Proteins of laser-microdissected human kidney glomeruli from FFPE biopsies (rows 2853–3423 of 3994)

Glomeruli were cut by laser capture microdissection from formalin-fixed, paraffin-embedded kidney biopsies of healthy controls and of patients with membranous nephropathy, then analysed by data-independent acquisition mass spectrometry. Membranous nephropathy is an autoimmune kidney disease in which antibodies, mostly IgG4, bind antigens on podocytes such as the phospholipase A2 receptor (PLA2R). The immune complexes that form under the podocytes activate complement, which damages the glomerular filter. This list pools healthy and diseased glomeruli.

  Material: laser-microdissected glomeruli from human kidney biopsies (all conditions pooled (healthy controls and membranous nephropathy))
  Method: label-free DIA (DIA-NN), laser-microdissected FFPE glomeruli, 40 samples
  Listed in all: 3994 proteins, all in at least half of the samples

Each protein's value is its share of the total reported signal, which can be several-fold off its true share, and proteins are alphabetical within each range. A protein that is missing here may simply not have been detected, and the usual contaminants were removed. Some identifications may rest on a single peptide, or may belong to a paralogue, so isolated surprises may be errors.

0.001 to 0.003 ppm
AASS (Alpha-aminoadipic semialdehyde synthase, mitochondrial); ABCC1 (Multidrug resistance-associated protein 1); ABHD16A (Phosphatidylserine lipase ABHD16A); ABI2 (Abl interactor 2); ACAT2 (Acetyl-CoA acetyltransferase, cytosolic); ACBD3 (Golgi resident protein GCP60); ACIN1 (Apoptotic chromatin condensation inducer in the nucleus); ACSF3 (Malonate--CoA ligase ACSF3, mitochondrial); ACSL4 (Long-chain-fatty-acid--CoA ligase 4); ACTR10 (Actin-related protein 10); ACYP1 (Acylphosphatase-1); ADAR (Double-stranded RNA-specific adenosine deaminase); ADI1 (Acireductone dioxygenase); AFMID (Kynurenine formamidase); AGO1 (Protein argonaute-1); AGPS (Alkyldihydroxyacetonephosphate synthase, peroxisomal); AIDA (Axin interactor, dorsalization-associated protein); AKAP2; ALDH8A1 (2-aminomuconic semialdehyde dehydrogenase); ALG1 (Chitobiosyldiphosphodolichol beta-mannosyltransferase); ALG2 (Alpha-1,3/1,6-mannosyltransferase ALG2); ANKFY1 (Rabankyrin-5); ANP32A (Acidic leucine-rich nuclear phosphoprotein 32 family member A); AP1S1 (AP-1 complex subunit sigma-1A).
APOC3 (Apolipoprotein C-III); AQP1 (Aquaporin-1); ARAP3 (Arf-GAP with Rho-GAP domain, ANK repeat and PH domain-containing protein 3); ARHGEF10L (Rho guanine nucleotide exchange factor 10-like protein); ARHGEF17 (Rho guanine nucleotide exchange factor 17); ARHGEF40 (Rho guanine nucleotide exchange factor 40); ARMCX2 (Armadillo repeat-containing X-linked protein 2); ARMT1 (Damage-control phosphatase ARMT1); ARVCF (Splicing regulator ARVCF); ASMTL (Probable bifunctional dTTP/UTP pyrophosphatase/methyltransferase protein); ASTE1 (Single-strand DNA endonuclease ASTE1); ATG9A (Autophagy-related protein 9A); ATP5IF1 (ATPase inhibitor, mitochondrial); ATP6V0C (V-type proton ATPase 16 kDa proteolipid subunit c); AXL (Tyrosine-protein kinase receptor UFO); BAD (Bcl2-associated agonist of cell death); BAG2 (BAG family molecular chaperone regulator 2); BAIAP2 (BAR/IMD domain-containing adapter protein 2); BAX (Apoptosis regulator BAX); BCAR3 (Breast cancer anti-estrogen resistance protein 3); BLOC1S3 (Biogenesis of lysosome-related organelles complex 1 subunit 3); BORCS6 (BLOC-1-related complex subunit 6); BORCS8 (BLOC-1-related complex subunit 8); BPGM (Bisphosphoglycerate mutase).
BPNT2 (Golgi-resident adenosine 3',5'-bisphosphate 3'-phosphatase); BROX (BRO1 domain-containing protein BROX); BTD (Biotinidase); BUD31 (Protein BUD31 homolog); BZW2 (eIF5-mimic protein 1); C11orf98 (Uncharacterized protein C11orf98); C1orf226 (Uncharacterized protein C1orf226); C2CD5 (C2 domain-containing protein 5); CAPN5 (Calpain-5); CAPS (Calcyphosin); CARS2 (Probable cysteine--tRNA ligase, mitochondrial); CASKIN2 (Caskin-2); CASP1 (Caspase-1); CASP8 (Caspase-8); CASTOR1 (Cytosolic arginine sensor for mTORC1 subunit 1); CBX5 (Chromobox protein homolog 5); CCDC102A (Coiled-coil domain-containing protein 102A); CCDC93 (Coiled-coil domain-containing protein 93); CD14 (Monocyte differentiation antigen CD14); CD200 (OX-2 membrane glycoprotein); CDC42EP4 (Cdc42 effector protein 4); CDH6 (Cadherin-6); CDKN2AIP (CDKN2A-interacting protein); CDS2 (Phosphatidate cytidylyltransferase 2).
CEPT1 (Choline/ethanolaminephosphotransferase 1); CERS2 (Ceramide synthase 2); CERT1 (Ceramide transfer protein); CES1 (Liver carboxylesterase 1); CFAP20 (Cilia- and flagella-associated protein 20); CGGBP1 (CGG triplet repeat-binding protein 1); CHKB (Choline/ethanolamine kinase); CHMP4A (Charged multivesicular body protein 4a); CHTOP (Chromatin target of PRMT1 protein); CIAO1 (Probable cytosolic iron-sulfur protein assembly protein CIAO1); CIAO3 (Cytosolic iron-sulfur assembly component 3); CKAP5 (Cytoskeleton-associated protein 5); CLCN3 (H(+)/Cl(-) exchange transporter 3); CLIP1 (CAP-Gly domain-containing linker protein 1); CLMN (Calmin); CLPP (ATP-dependent Clp protease proteolytic subunit, mitochondrial); CLPTM1 (Putative lipid scramblase CLPTM1); CLPX (ATP-dependent clpX-like chaperone, mitochondrial); CLUH (Clustered mitochondria protein homolog); CMTR1 (Cap-specific mRNA (nucleoside-2'-O-)-methyltransferase 1); CNN1 (Calponin-1); CNOT7 (CCR4-NOT transcription complex subunit 7); CNPY3 (Protein canopy homolog 3); CNPY4 (Protein canopy homolog 4).
CNTN1 (Contactin-1); COG1 (Conserved oligomeric Golgi complex subunit 1); CPVL (Probable serine carboxypeptidase CPVL); CRNKL1 (Crooked neck-like protein 1); CRYZL1 (Quinone oxidoreductase-like protein 1); CSDE1 (Cold shock domain-containing protein E1); CSK (Tyrosine-protein kinase CSK); CSNK2A2 (Casein kinase II subunit alpha'); CSTF3 (Cleavage stimulation factor subunit 3); CTBP2 (C-terminal-binding protein 2); CTH (Cystathionine gamma-lyase); CXADR (Coxsackievirus and adenovirus receptor); CYGB (Cytoglobin); CYP4A11 (Cytochrome P450 4A11); DAO (D-amino-acid oxidase); DAPK3 (Death-associated protein kinase 3); DCAF7 (DDB1- and CUL4-associated factor 7); DDX18 (ATP-dependent RNA helicase DDX18); DDX21 (Nucleolar RNA helicase 2); DEK (Protein DEK); DFFA (DNA fragmentation factor subunit alpha); DHODH (Dihydroorotate dehydrogenase (quinone), mitochondrial); DHX16 (Pre-mRNA-splicing factor ATP-dependent RNA helicase DHX16); DHX38 (Pre-mRNA-splicing factor ATP-dependent RNA helicase PRP16).
DIP2A (Disco-interacting protein 2 homolog A); DIS3 (Exosome complex exonuclease RRP44); DNAJB4 (DnaJ homolog subfamily B member 4); DNAJB6 (DnaJ homolog subfamily B member 6); DNAJC7 (DnaJ homolog subfamily C member 7); DOCK1 (Dedicator of cytokinesis protein 1); DPYD (Dihydropyrimidine dehydrogenase [NADP(+)]); DRAP1 (Dr1-associated corepressor); DSG2 (Desmoglein-2); DYNC1LI1 (Cytoplasmic dynein 1 light intermediate chain 1); EEFSEC (Selenocysteine-specific elongation factor); EFEMP2 (EGF-containing fibulin-like extracellular matrix protein 2); EIF2B2 (Translation initiation factor eIF2B subunit beta); EIF2S3 (Eukaryotic translation initiation factor 2 subunit 3); ELMO2 (Engulfment and cell motility protein 2); ELMOD2 (ELMO domain-containing protein 2); EMC7 (Endoplasmic reticulum membrane protein complex subunit 7); ENGASE (Cytosolic endo-beta-N-acetylglucosaminidase); ENO3 (Beta-enolase); EPB42 (Protein 4.2); EPDR1 (Mammalian ependymin-related protein 1); EPN1 (Epsin-1); EPS15L1 (Epidermal growth factor receptor substrate 15-like 1); EPS8 (Epidermal growth factor receptor kinase substrate 8).
ERMP1 (Endoplasmic reticulum metallopeptidase 1); EVPL (Envoplakin); EXOC2 (Exocyst complex component 2); EXOC3 (Exocyst complex component 3); EXOC4 (Exocyst complex component 4); EXOSC6 (Exosome complex component MTR3); F12 (Coagulation factor XII); FAF2 (FAS-associated factor 2); FAM3C (Protein FAM3C); FARS2 (Phenylalanine--tRNA ligase, mitochondrial); FBXL8 (F-box/LRR-repeat protein 8); FBXO2 (F-box only protein 2); FCGRT (IgG receptor FcRn large subunit p51); FCN3 (Ficolin-3); FEN1 (Flap endonuclease 1); FGGY (FGGY carbohydrate kinase domain-containing protein); FIP1L1 (Pre-mRNA 3'-end-processing factor FIP1); FLAD1 (FAD synthase); FLT1 (Vascular endothelial growth factor receptor 1); FNBP1 (Formin-binding protein 1); FNBP1L (Formin-binding protein 1-like); FNDC3A (Fibronectin type-III domain-containing protein 3A); FREM2 (FRAS1-related extracellular matrix protein 2); FRMD1 (FERM domain-containing protein 1).
FRYL (Protein furry homolog-like); FTO (Alpha-ketoglutarate-dependent dioxygenase FTO); FXN (Frataxin, mitochondrial); GAK (Cyclin-G-associated kinase); GALC (Galactocerebrosidase); GALNT2 (Polypeptide N-acetylgalactosaminyltransferase 2); GBP1 (Guanylate-binding protein 1); GCA (Grancalcin); GEMIN5 (Gem-associated protein 5); GET4 (Golgi to ER traffic protein 4 homolog); GGA1 (ADP-ribosylation factor-binding protein GGA1); GIPC1 (PDZ domain-containing protein GIPC1); GLT8D1 (Glycosyltransferase 8 domain-containing protein 1); GNAI1 (Guanine nucleotide-binding protein G(i) subunit alpha-1); GOLGA7 (Golgin subfamily A member 7); GOLM2 (Protein GOLM2); GPC6 (Glypican-6); GPLD1 (Phosphatidylinositol-glycan-specific phospholipase D); GPS1 (COP9 signalosome complex subunit 1); GSPT2 (Eukaryotic peptide chain release factor GTP-binding subunit ERF3B); GTF2A1 (Transcription initiation factor IIA subunit 1); GUK1 (Guanylate kinase); GULP1 (PTB domain-containing engulfment adapter protein 1); HABP4 (Intracellular hyaluronan-binding protein 4).
HCFC1 (Host cell factor 1); HGH1 (Protein HGH1 homolog); HINT1 (Adenosine 5'-monophosphoramidase HINT1); HINT2 (Adenosine 5'-monophosphoramidase HINT2); HLA-E (HLA class I histocompatibility antigen, alpha chain E); HNMT (Histamine N-methyltransferase); HRAS (GTPase HRas); HSPA4L (Heat shock 70 kDa protein 4L); HSPBP1 (Hsp70-binding protein 1); HTATSF1 (17S U2 SnRNP complex component HTATSF1); HVCN1 (Voltage-gated hydrogen channel 1); ICAM2 (Intercellular adhesion molecule 2); IGBP1 (Immunoglobulin-binding protein 1); IGF2BP2 (Insulin-like growth factor 2 mRNA-binding protein 2); IGFBP5 (Insulin-like growth factor-binding protein 5); IGHG3 (Immunoglobulin heavy constant gamma 3); IGHV3-49 (Immunoglobulin heavy variable 3-49); IK (Protein Red); IL36G (Interleukin-36 gamma); INPPL1 (Phosphatidylinositol 3,4,5-trisphosphate 5-phosphatase 2); INTS11 (Integrator complex subunit 11); IPO7 (Importin-7); IQSEC1 (IQ motif and SEC7 domain-containing protein 1); ITGAM (Integrin alpha-M).
KAT7 (Histone acetyltransferase KAT7); KDELR3 (ER lumen protein-retaining receptor 3); KIAA1671 (Uncharacterized protein KIAA1671); KIF13A (Kinesin-like protein KIF13A); KIF3A (Kinesin-like protein KIF3A); KLK10 (Kallikrein-10); KPNA6 (Importin subunit alpha-7); KYNU (Kynureninase); LACTB (Serine beta-lactamase-like protein LACTB, mitochondrial); LAGE3 (EKC/KEOPS complex subunit LAGE3); LAMA3 (Laminin subunit alpha-3); LDAH (Lipid droplet-associated hydrolase); LGALS7 (Galectin-7); LGALS8 (Galectin-8); LGALSL (Galectin-related protein); LMAN2L (VIP36-like protein); LMCD1 (LIM and cysteine-rich domains protein 1); LNPEP (Leucyl-cystinyl aminopeptidase); LNPK (Endoplasmic reticulum junction formation protein lunapark); LPCAT3 (Lysophospholipid acyltransferase 5); LRG1 (Leucine-rich alpha-2-glycoprotein); LRRC45 (Leucine-rich repeat-containing protein 45); LRSAM1 (E3 ubiquitin-protein ligase LRSAM1); LUC7L2 (Putative RNA-binding protein Luc7-like 2).
LY6D (Lymphocyte antigen 6D); LZIC (Protein LZIC); MAIP1 (m-AAA protease-interacting protein 1, mitochondrial); MAN2C1 (Alpha-mannosidase 2C1); MAP1A (Microtubule-associated protein 1A); MAP7 (Ensconsin); MAP7D1 (MAP7 domain-containing protein 1); MAPK14 (Mitogen-activated protein kinase 14); MAPKAPK2 (MAP kinase-activated protein kinase 2); MARCHF5 (E3 ubiquitin-protein ligase MARCHF5); MBD2 (Methyl-CpG-binding domain protein 2); MCFD2 (Multiple coagulation factor deficiency protein 2); ME3 (NADP-dependent malic enzyme, mitochondrial); MELTF (Melanotransferrin); MFSD10 (Major facilitator superfamily domain-containing protein 10); MGLL (Monoglyceride lipase); MIOS (GATOR2 complex protein MIOS); MIPEP (Mitochondrial intermediate peptidase); MMAA (Methylmalonic aciduria type A protein, mitochondrial); MMP2 (72 kDa type IV collagenase); MNDA (Myeloid cell nuclear differentiation antigen); MOCS2; MON2 (Protein MON2 homolog); MPDZ (Multiple PDZ domain protein).
MRC1 (Macrophage mannose receptor 1); MRE11 (Double-strand break repair protein MRE11); MROH1 (Maestro heat-like repeat-containing protein family member 1); MRPL14 (Large ribosomal subunit protein uL14m); MRPL24 (Large ribosomal subunit protein uL24m); MRPL40 (Large ribosomal subunit protein mL40); MRPS10 (Small ribosomal subunit protein uS10m); MRPS18B (Small ribosomal subunit protein mS40); MRPS26 (Small ribosomal subunit protein mS26); MRPS28 (Small ribosomal subunit protein bS1m); MRPS31 (Small ribosomal subunit protein mS31); MRPS34 (Small ribosomal subunit protein mS34); MRPS35 (Small ribosomal subunit protein mS35); MSH2 (DNA mismatch repair protein Msh2); MSI2 (RNA-binding protein Musashi homolog 2); MTAP (S-methyl-5'-thioadenosine phosphorylase); MTARC1 (Mitochondrial amidoxime-reducing component 1); MTFR1L (Mitochondrial fission regulator 1-like); MTOR (Serine/threonine-protein kinase mTOR); MUC7 (Mucin-7); MYBBP1A (Myb-binding protein 1A); NAA10 (N-alpha-acetyltransferase 10); NAPG (Gamma-soluble NSF attachment protein); NASP (Nuclear autoantigenic sperm protein).
NAT10 (RNA cytidine acetyltransferase); NAXE (NAD(P)H-hydrate epimerase); NBEA (Neurobeachin); NCKIPSD (NCK-interacting protein with SH3 domain); NCOA5 (Nuclear receptor coactivator 5); NDUFA11 (NADH dehydrogenase [ubiquinone] 1 alpha subcomplex subunit 11); NDUFA7 (NADH dehydrogenase [ubiquinone] 1 alpha subcomplex subunit 7); NDUFAB1 (Acyl carrier protein, mitochondrial); NDUFB6 (NADH dehydrogenase [ubiquinone] 1 beta subcomplex subunit 6); NEB (Nebulin); NECTIN2 (Nectin-2); NEMF (Ribosome quality control complex subunit NEMF); NEU1 (Sialidase-1); NFS1 (Cysteine desulfurase); NFYC (Nuclear transcription factor Y subunit gamma); NGLY1 (Peptide-N(4)-(N-acetyl-beta-glucosaminyl)asparagine amidase); NLN (Neurolysin, mitochondrial); NLRX1 (NLR family member X1); NOC2L (Nucleolar complex protein 2 homolog); NOL3 (Nucleolar protein 3); NOSTRIN (Nostrin); NOTCH3 (Neurogenic locus notch homolog protein 3); NPC2 (NPC intracellular cholesterol transporter 2); NPL (N-acetylneuraminate lyase).
NSUN2 (RNA cytosine C(5)-methyltransferase NSUN2); NTPCR (Cancer-related nucleoside-triphosphatase); NUBPL (Iron-sulfur cluster transfer protein NUBPL); NUMB (Protein numb homolog); NUP107 (Nuclear pore complex protein Nup107); NUP205 (Nuclear pore complex protein Nup205); OAS3 (2'-5'-oligoadenylate synthase 3); OCRL (Inositol polyphosphate 5-phosphatase OCRL); OLFML1 (Olfactomedin-like protein 1); ORM2 (Alpha-1-acid glycoprotein 2); OS9 (Protein OS-9); OSBPL8 (Oxysterol-binding protein-related protein 8); OSTF1 (Osteoclast-stimulating factor 1); PAK1 (Serine/threonine-protein kinase PAK 1); PARD3 (Partitioning defective 3 homolog); PARD6B (Partitioning defective 6 homolog beta); PARP10 (Protein mono-ADP-ribosyltransferase PARP10); PBDC1 (Protein PBDC1); PCDH1 (Protocadherin-1); PCTP (Phosphatidylcholine transfer protein); PDZD11 (PDZ domain-containing protein 11); PFKFB2 (6-phosphofructo-2-kinase/fructose-2,6-bisphosphatase 2); PHACTR4 (Phosphatase and actin regulator 4); PHKA2 (Phosphorylase b kinase regulatory subunit alpha, liver isoform).
PHKB (Phosphorylase b kinase regulatory subunit beta); PHKG2 (Phosphorylase b kinase gamma catalytic chain, liver/testis isoform); PHYHD1 (Phytanoyl-CoA dioxygenase domain-containing protein 1); PHYKPL (5-phosphohydroxy-L-lysine phospho-lyase); PIK3C2A (Phosphatidylinositol 4-phosphate 3-kinase C2 domain-containing subunit alpha); PIR (Pirin); PITPNA (Phosphatidylinositol transfer protein alpha isoform); PITPNM1 (Membrane-associated phosphatidylinositol transfer protein 1); PKN1 (Serine/threonine-protein kinase N1); PKN2 (Serine/threonine-protein kinase N2); PLA2G4A (Cytosolic phospholipase A2); PLCD1 (1-phosphatidylinositol 4,5-bisphosphate phosphodiesterase delta-1); PLCL1 (Inactive phospholipase C-like protein 1); PLEKHA7 (Pleckstrin homology domain-containing family A member 7); PLSCR4 (Phospholipid scramblase 4); PLTP (Phospholipid transfer protein); PLXND1 (Plexin-D1); PNKP (Bifunctional polynucleotide phosphatase/kinase); PNPT1 (Polyribonucleotide nucleotidyltransferase 1, mitochondrial); POLDIP3 (Polymerase delta-interacting protein 3); POLR1C (DNA-directed RNA polymerases I and III subunit RPAC1); POLR2B (DNA-directed RNA polymerase II subunit RPB2); POLR2C (DNA-directed RNA polymerase II subunit RPB3); PPAT (Amidophosphoribosyltransferase).
PPID (Peptidyl-prolyl cis-trans isomerase D); PPIG (Peptidyl-prolyl cis-trans isomerase G); PPM1B (Protein phosphatase 1B); PPP1R12C (Protein phosphatase 1 regulatory subunit 12C); PPP1R18 (Phostensin); PPP1R21 (Protein phosphatase 1 regulatory subunit 21); PPP2R5E (Serine/threonine-protein phosphatase 2A 56 kDa regulatory subunit epsilon isoform); PPP3R1 (Calcineurin subunit B type 1); PPP4R3A (Serine/threonine-protein phosphatase 4 regulatory subunit 3A); PPP6R1 (Serine/threonine-protein phosphatase 6 regulatory subunit 1); PPT1 (Palmitoyl-protein thioesterase 1); PREB (Guanine nucleotide-exchange factor SEC12); PREP (Prolyl endopeptidase); PRODH2 (Hydroxyproline dehydrogenase); PRPF38A (Pre-mRNA-splicing factor 38A); PRPS2 (Ribose-phosphate pyrophosphokinase 2); PRTN3 (Myeloblastin); PSMC1 (26S proteasome regulatory subunit 4); PSME3 (Proteasome activator complex subunit 3); PTCD3 (Small ribosomal subunit protein mS39); PTGS1 (Prostaglandin G/H synthase 1); PTH1R (Parathyroid hormone/parathyroid hormone-related peptide receptor); PTPN12 (Tyrosine-protein phosphatase non-receptor type 12); PTPN6 (Tyrosine-protein phosphatase non-receptor type 6).
PTRH2 (Peptidyl-tRNA hydrolase 2, mitochondrial); QSOX1 (Sulfhydryl oxidase 1); RAB27A (Ras-related protein Rab-27A); RAB34; RAB8A (Ras-related protein Rab-8A); RAB8B (Ras-related protein Rab-8B); RAB9A (Ras-related protein Rab-9A); RABGGTA (Geranylgeranyl transferase type-2 subunit alpha); RALGAPA1 (Ral GTPase-activating protein subunit alpha-1); RANBP3 (Ran-binding protein 3); RANGAP1 (Ran GTPase-activating protein 1); RAPGEF3 (Rap guanine nucleotide exchange factor 3); RARS2 (Probable arginine--tRNA ligase, mitochondrial); RASAL1 (RasGAP-activating-like protein 1); RBBP5 (Retinoblastoma-binding protein 5); RBBP9 (Serine hydrolase RBBP9); RBCK1 (RanBP-type and C3HC4-type zinc finger-containing protein 1); RBM42 (RNA-binding protein 42); RBMS2 (RNA-binding motif, single-stranded-interacting protein 2); RCC2 (Protein RCC2); RECK (Reversion-inducing cysteine-rich protein with Kazal motifs); RELA (Transcription factor p65); RELCH (RAB11-binding protein RELCH); RETSAT (All-trans-retinol 13,14-reductase).
RGN (Regucalcin); RHOT1 (Mitochondrial Rho GTPase 1); RHPN1 (Rhophilin-1); RILPL1 (RILP-like protein 1); RIPK1 (Receptor-interacting serine/threonine-protein kinase 1); RMND1 (Required for meiotic nuclear division protein 1 homolog); RNASE7 (Ribonuclease 7); RNF123 (E3 ubiquitin-protein ligase RNF123); RNF14 (E3 ubiquitin-protein ligase RNF14); RPA1 (Replication protein A 70 kDa DNA-binding subunit); RPAP1 (RNA polymerase II-associated protein 1); RPL36AL (Ribosomal protein eL42-like); RPRD1A (Regulation of nuclear pre-mRNA domain-containing protein 1A); RPS17 (Small ribosomal subunit protein eS17); RPS27L (Ribosomal protein eS27-like); SAP18 (Histone deacetylase complex subunit SAP18); SCAMP4 (Secretory carrier-associated membrane protein 4); SCD5 (Stearoyl-CoA desaturase 5); SCFD2 (Sec1 family domain-containing protein 2); SCO2 (Protein SCO2 homolog, mitochondrial); SCOC (Short coiled-coil protein); SCRN3 (Secernin-3); SCYL2 (SCY1-like protein 2); SDR39U1 (Epimerase family protein SDR39U1).
SDR9C7 (Short-chain dehydrogenase/reductase family 9C member 7); SEC24A (Protein transport protein Sec24A); SEPHS1 (Selenide, water dikinase 1); SEPSECS (O-phosphoseryl-tRNA(Sec) selenium transferase); SERINC1 (Serine incorporator 1); SF3B6 (Splicing factor 3B subunit 6); SH3KBP1 (SH3 domain-containing kinase-binding protein 1); SHROOM2 (Protein Shroom2); SHTN1 (Shootin-1); SIGIRR (Single Ig IL-1-related receptor); SLC12A1 (Solute carrier family 12 member 1); SLC12A2 (Solute carrier family 12 member 2); SLC22A18; SLC22A5 (Organic cation/carnitine transporter 2); SLC22A6 (Solute carrier family 22 member 6); SLC23A1 (Solute carrier family 23 member 1); SLC25A42 (Mitochondrial coenzyme A transporter SLC25A42); SLC25A46 (Mitochondrial outer membrane protein SLC25A46); SLC29A1 (Equilibrative nucleoside transporter 1); SLC2A1 (Solute carrier family 2, facilitated glucose transporter member 1); SLC30A1 (Proton-coupled zinc antiporter SLC30A1); SLC35A4; SLC36A2 (Proton-coupled amino acid transporter 2); SLC37A4 (Glucose-6-phosphate exchanger SLC37A4).
SLC3A1 (Amino acid transporter heavy chain SLC3A1); SLC5A12 (Sodium-coupled monocarboxylate transporter 2); SLC5A2 (Sodium/glucose cotransporter 2); SMAP1 (Stromal membrane-associated protein 1); SMARCB1 (SWI/SNF-related matrix-associated actin-dependent regulator of chromatin subfamily B member 1); SMIM20 (Small integral membrane protein 20); SMPD1 (Sphingomyelin phosphodiesterase); SMR3B (Submaxillary gland androgen-regulated protein 3B); SMYD5 (Protein-lysine N-trimethyltransferase SMYD5); SNAP23 (Synaptosomal-associated protein 23); SNAPIN (SNARE-associated protein Snapin); SNRNP40 (U5 small nuclear ribonucleoprotein 40 kDa protein); SNU13 (NHP2-like protein 1); SP100 (Nuclear autoantigen Sp-100); SPAG9 (C-Jun-amino-terminal kinase-interacting protein 4); SPATA5; SPCS1 (Signal peptidase complex subunit 1); SPP2 (Secreted phosphoprotein 24); SPTA1 (Spectrin alpha chain, erythrocytic 1); SRP19 (Signal recognition particle 19 kDa protein); SRP54 (Signal recognition particle subunit SRP54); SRPRB (Signal recognition particle receptor subunit beta); SRSF4 (Serine/arginine-rich splicing factor 4); SSBP1 (Single-stranded DNA-binding protein, mitochondrial).
STAU1 (Double-stranded RNA-binding protein Staufen homolog 1); STK3 (Serine/threonine-protein kinase 3); STX18 (Syntaxin-18); STX4 (Syntaxin-4); STXBP1 (Syntaxin-binding protein 1); SUGP2 (SURP and G-patch domain-containing protein 2); SUGT1 (Protein SGT1 homolog); SULT1C2 (Sulfotransferase 1C2); SUMF2 (Inactive C-alpha-formylglycine-generating enzyme 2); SUMO1 (Small ubiquitin-related modifier 1); SUPT6H (Transcription elongation factor SPT6); SVIL (Supervillin); SYDE1 (Rho GTPase-activating protein SYDE1); TANGO2 (Transport and Golgi organization protein 2 homolog); TAP1 (Antigen peptide transporter 1); TARS2 (Threonine--tRNA ligase, mitochondrial); TBC1D10A (TBC1 domain family member 10A); TBC1D10B (TBC1 domain family member 10B); TBC1D24 (TBC1 domain family member 24); TBC1D4 (TBC1 domain family member 4); TBL1XR1 (F-box-like/WD repeat-containing protein TBL1XR1); TCERG1 (Transcription elongation regulator 1); TCF25 (Ribosome quality control complex subunit TCF25); TCOF1 (Treacle protein).
TGFB1 (Transforming growth factor beta-1 proprotein); TGOLN2 (Trans-Golgi network integral membrane protein 2); THNSL1 (Threonine synthase-like 1); THSD4 (Thrombospondin type-1 domain-containing protein 4); TIMM8A (Mitochondrial import inner membrane translocase subunit Tim8 A); TM9SF1 (Transmembrane 9 superfamily member 1); TM9SF2 (Transmembrane 9 superfamily member 2); TM9SF3 (Transmembrane 9 superfamily member 3); TMED5 (Transmembrane emp24 domain-containing protein 5); TMED8 (Protein TMED8); TMEM126A (Transmembrane protein 126A); TMEM165 (Putative divalent cation/proton antiporter TMEM165); TMEM65 (Transmembrane protein 65); TMEM87A (Transmembrane protein 87A); TMLHE (Trimethyllysine dioxygenase, mitochondrial); TMX3 (Protein disulfide-isomerase TMX3); TOM1 (Target of Myb1 membrane trafficking protein); TOM1L1 (TOM1-like protein 1); TRADD (Tumor necrosis factor receptor type 1-associated DEATH domain protein); TRAPPC4 (Trafficking protein particle complex subunit 4); TRIM2 (Tripartite motif-containing protein 2); TRIM3 (Tripartite motif-containing protein 3); TRIM5 (Tripartite motif-containing protein 5); TRIP11 (Thyroid receptor-interacting protein 11).
TRMT10C (tRNA methyltransferase 10 homolog C); TSC2 (Tuberin); TSC22D1 (TSC22 domain family protein 1); TUBB2B (Tubulin beta-2B chain); TUBG1 (Tubulin gamma-1 chain); TUBGCP2 (Gamma-tubulin complex component 2); TWF1 (Twinfilin-1); TXN2 (Thioredoxin, mitochondrial); UAP1L1 (UDP-N-acetylhexosamine pyrophosphorylase-like protein 1); UBA3 (NEDD8-activating enzyme E1 catalytic subunit); UBA5 (Ubiquitin-like modifier-activating enzyme 5); UBA7 (Ubiquitin-like modifier-activating enzyme 7); UBE2L6 (Ubiquitin/ISG15-conjugating enzyme E2 L6); UBE3C (Ubiquitin-protein ligase E3C); UMOD (Uromodulin); USP6NL (USP6 N-terminal-like protein); VAMP3 (Vesicle-associated membrane protein 3); VCAM1 (Vascular cell adhesion protein 1); VPS11 (Vacuolar protein sorting-associated protein 11 homolog); VPS13A (Intermembrane lipid transfer protein VPS13A); VPS25 (Vacuolar protein-sorting-associated protein 25); VPS26B (Vacuolar protein sorting-associated protein 26B); VPS26C (Vacuolar protein sorting-associated protein 26C); VPS29 (Vacuolar protein sorting-associated protein 29).
VPS33A (Vacuolar protein sorting-associated protein 33A); VPS45 (Vacuolar protein sorting-associated protein 45); WASHC3 (WASH complex subunit 3); WASHC4 (WASH complex subunit 4); WDR12 (Ribosome biogenesis protein WDR12); WDR18 (WD repeat-containing protein 18); WDR7 (WD repeat-containing protein 7); WDR81 (WD repeat-containing protein 81); WIPF2 (WAS/WASL-interacting protein family member 2); WIPF3 (WAS/WASL-interacting protein family member 3); XYLB (Xylulose kinase); YIF1A (Protein YIF1A); YOD1 (Ubiquitin thioesterase OTU1); YY1 (Transcriptional repressor protein YY1); ZC3HAV1 (Zinc finger CCCH-type antiviral protein 1); ZFYVE19 (Abscission/NoCut checkpoint regulator); ZNF428 (Zinc finger protein 428); ZRANB2 (Zinc finger Ran-binding domain-containing protein 2); ZSWIM8 (Zinc finger SWIM domain-containing protein 8).